== P3h4 (Endoplasmic reticulum protein SC65) in Mus musculus [Q8K2B0] ==

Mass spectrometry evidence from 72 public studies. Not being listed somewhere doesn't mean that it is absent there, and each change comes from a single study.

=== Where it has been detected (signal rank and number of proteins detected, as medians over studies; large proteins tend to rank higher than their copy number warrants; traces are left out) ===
fibroblasts [rank 950 of 7900 (1 study)]
lymph node fibroblastic reticular cells [rank 900 of 2800 (1 study)]
skin fibroblasts [rank 1300 of 5400 (1 study)]
MIN6 cells [rank 1700 of 8300 (1 study)]
orthotopic ovarian tumor [rank 610 of 930 (1 study)]
tenocytes [rank 1600 of 6200 (1 study)]
embryonic fibroblasts [rank 1800 of 6400 (19 studies, middle half 1400 to 2300)]
calvarial osteoblasts [rank 1700 of 4800 (1 study)]
lung fibroblasts [rank 2200 of 7100 (1 study)]
pericytes [rank 2000 of 5000 (1 study)]
forepaw [rank 1700 of 3500 (1 study)]
NCU10K cells [rank 1700 of 3600 (1 study)]
CLU177 cells [rank 2100 of 4100 (1 study)]
cortical astrocytes [rank 2700 of 6500 (1 study)]
NIH-3T3 cells [rank 2500 of 5300 (6 studies, 1500 to 3800)]
podocytes [rank 3300 of 7400 (1 study)]
ovary [rank 3400 of 7900 (1 study)]
KPK cells [rank 2400 of 3700 (1 study)]
skin [rank 3000 of 5500 (2 studies, 1500 to 4500)]
skeletal muscle [rank 3500 of 7500 (2 studies, 2900 to 4200)]
primary myoblasts [rank 3200 of 6000 (1 study)]
cardiac outflow tract [rank 3500 of 6200 (1 study)]
thoracic aorta [rank 4100 of 7900 (1 study)]
aorta [rank 3300 of 4800 (1 study)]
embryo head [rank 4100 of 7400 (1 study)]
sciatic nerve [rank 4200 of 7200 (3 studies, 1900 to 5000)]
pancreatic islets [rank 4600 of 8400 (3 studies, 3400 to 5100)]
stomach [rank 4500 of 8000 (2 studies, 4200 to 4900)]
muscle stem cells [rank 4300 of 6900 (1 study)]
C2C12 cells [rank 4700 of 7200 (1 study)]

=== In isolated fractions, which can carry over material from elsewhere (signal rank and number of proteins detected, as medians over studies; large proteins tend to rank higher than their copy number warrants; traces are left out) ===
Engelbreth-Holm-Swarm sarcoma, extracellular matrix [rank 480 of 1600 (1 study)]
hepatic stellate cells, membranes [rank 950 of 3900 (1 study)]
embryonic fibroblasts, membranes [rank 1000 of 3700 (1 study)]

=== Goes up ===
membrane fraction of bone marrow cells from INR leukemic mice co-cultured with bone marrow endothelial cells | Compound 27 Elovl1 inhibitor (7 days) vs vehicle | 2-fold (n=3)
C2C12 mouse myoblast cells | Zbed6 knockout vs wild type | 3.6-fold
mouse embryonic fibroblasts and early iPSC colonies during reprogramming with Yamanaka factors | CYLD-deficient vs wild-type, day 3 of reprogramming | 2-fold (n=3)
mouse EPP2 pancreatic cancer cells with doxycycline-induced Cas9 | Elp3 knockout vs control, both DMSO | 1.5-fold (n=5)
mouse EPP2 pancreatic cancer cells with doxycycline-induced Cas9 | 50 nM rapamycin (40 h) vs DMSO in control cells | 1.9-fold (n=5)
lung of adult C57BL/6J mice | bleomycin (21 days) vs PBS, in wild type | 1.5-fold (n=3)
right ventricle of mice | Pkp2 conditional knockout vs control | 1.7-fold (n=5)
back skin of adult mice | anti-IL-17RA antibody vs vehicle gel, both with imiquimod | 1.6-fold (n=6)

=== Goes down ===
secreted proteins in concentrated culture supernatant of mouse 9091 pancreatic cancer cells | trametinib plus nintedanib (3 days) vs untreated | 1.5-fold (n=3)
mouse embryonic fibroblasts and early iPSC colonies during reprogramming with Yamanaka factors | day 3 vs day 0 of reprogramming, wild-type | 3.5-fold (n=3)
mouse embryonic fibroblasts and early iPSC colonies during reprogramming with Yamanaka factors | day 3 vs day 0 of reprogramming, CYLD-deficient | 2.4-fold (n=3)
immortalized mouse embryonic fibroblasts | Clpp knockout plus Lonp1 knockdown vs control | 1.6-fold (n=3)
kidney of C57BL/6J mice | 4 weeks vs 1 week of age | 3.6-fold (n=10)
Slc33a1 knockout KPK mouse lung cancer cells | Slc33a1 knockout with empty vector vs Slc33a1 cDNA add-back | 1.8-fold (n=3)
mouse embryonic fibroblast (MEF) cells | osmotic stress (sucrose 450 mosm/L, 24 h) vs control medium, both mock transfected | 2.3-fold (n=5)
mouse embryonic fibroblast (MEF) cells | osmotic stress (sucrose 450 mosm/L, 24 h) vs control medium, both Bpgm knockdown | 2.3-fold (n=5)
mouse NIH/3T3 fibroblasts | cycloheximide vs control | 1.5-fold (n=4)
NIH3T3 mouse fibroblast stable clones expressing human Erk1 | Erk1 R84H vs wild-type Erk1, day 3 | 1.8-fold (n=3)
conditioned medium of cultured pancreatic cancer cells derived from KPCP mouse tumors | BB94 vs DMSO | 2.4-fold (n=3)
paw skin (dermis and epidermis) of C57BL/6J mice | 14-week-old vs 4-week-old females | 2.1-fold (n=4)
cultured NG2-positive pericytes from mouse skin | siRNA knockdown vs negative control siRNA | 1.5-fold (n=3)
sciatic nerve of C57BL/6J mice | 14-week-old vs 4-week-old females | 2.3-fold (n=3)
back skin of mice | old vs young | 1.5-fold (n=4)
spleen of C57BL/6J mice | 4 weeks vs 1 week of age | 2.6-fold (n=10)